CPK6 (Calcium-dependent protein kinase 6) in Arabidopsis thaliana

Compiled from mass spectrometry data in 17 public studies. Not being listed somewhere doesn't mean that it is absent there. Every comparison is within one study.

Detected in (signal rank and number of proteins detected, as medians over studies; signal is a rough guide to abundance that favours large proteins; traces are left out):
  root; #830 of 5700 (6 studies, 620 to 2900)
  shoot; #1500 of 6000 (3 studies, 1100 to 2100)
  cell suspension culture; #2000 of 4800 (1 study)
  seedling; #2400 of 6100 (5 studies, 1600 to 3900)
  whole plant; #4400 of 7600 (2 studies, 2300 to 6400)

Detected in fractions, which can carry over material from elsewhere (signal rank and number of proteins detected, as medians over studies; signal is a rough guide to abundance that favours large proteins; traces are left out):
  root, plasma membrane; #890 of 4800 (1 study)

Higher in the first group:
  ciaf1-1 mutant vs wild type Col-0, in leaves of mature rosette of Arabidopsis thaliana: 1.3× (n=2)
  nitrogen starvation vs control with nitrogen, in atg8 nine-gene mutant, in Arabidopsis thaliana plants: 1.7× (n=4)

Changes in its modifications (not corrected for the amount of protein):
  S536 and/or S540 phosphorylation (Q38872): phosphate vs phosphate-starved, in Arabidopsis thaliana suspension cell cultures: 11× higher (n=4)
  T532 phosphorylation (Q38872): phosphate vs phosphate-starved, in Arabidopsis thaliana suspension cell cultures: quantified only in phosphate (n=4)